## Fbxw11, F-box and WD repeat domain containing 11 in Rattus norvegicus [A0A0G2JVE0]

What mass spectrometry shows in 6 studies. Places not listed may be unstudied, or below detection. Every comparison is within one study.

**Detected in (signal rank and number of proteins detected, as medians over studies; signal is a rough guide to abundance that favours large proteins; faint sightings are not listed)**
* cerebral cortex — rank 1700 of 3900 (1 study)
* heart primordium — rank 3200 of 7200 (1 study)
* primitive heart tube — rank 3500 of 7100 (1 study)
* frontal cortex — rank 4200 of 6700 (1 study)
* heart — rank 4300 of 6700 (1 study)
* INS-1E cells — rank 6200 of 10000 (1 study)

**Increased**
* membrane-enriched fraction of rat L6 myoblast cell line differentiated into myotubes | 7-day myotubes vs undifferentiated myoblasts | 1.4× (n=3)

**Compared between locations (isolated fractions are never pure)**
* Rattus norvegicus INS-1E cells | cytoplasm vs total lysate | 1.9× higher (n=3)
* Rattus norvegicus INS-1E cells | nucleus vs total lysate | 1.8× higher (n=3)